## SCRN3, Secernin 3 in Sus scrofa [A0A8D1VMH1]

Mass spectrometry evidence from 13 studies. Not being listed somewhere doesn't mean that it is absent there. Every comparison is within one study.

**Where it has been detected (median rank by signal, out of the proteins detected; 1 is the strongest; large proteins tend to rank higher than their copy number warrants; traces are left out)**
skeletal muscle; rank 660 of 3000 (1 study)
fermented sausage (Sus scrofa with Lactococcus lactis); rank 600 of 1900 (1 study)
lung; rank 580 of 920 (1 study)
left ventricle; rank 1700 of 5000 (1 study)
longissimus dorsi muscle; rank 1700 of 5100 (1 study)
cerebral cortex; rank 1700 of 4600 (1 study)
right atrium; rank 1800 of 5200 (1 study)
right ventricle; rank 2000 of 5000 (1 study)
heart left ventricle; rank 1800 of 3500 (1 study)
caudate nucleus; rank 2100 of 5100 (1 study)
left atrium; rank 2200 of 5200 (1 study)
pancreatic ductal organoids; rank 3100 of 8300 (1 study)
kidney; rank 2300 of 3300 (1 study)
liver; rank 3500 of 5600 (1 study)
pancreas; rank 3800 of 6500 (2 studies, 3800 to 3900)
lung; rank 3900 of 6100 (1 study)

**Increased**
6 months vs 0 months old, large-body Lijiang pigs, in longissimus dorsi muscle of large-body Lijiang pigs: 3.5-fold (n=3)
6 months vs 0 months old, small-body Lijiang pigs, in longissimus dorsi muscle of small-body Lijiang pigs: 3.4-fold (n=3)

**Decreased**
Duchenne muscular dystrophy model (DMD exon 52 deletion) vs wild type, in skeletal muscle (tibialis cranialis) of 3.5-month-old pigs: 2.2-fold (n=3)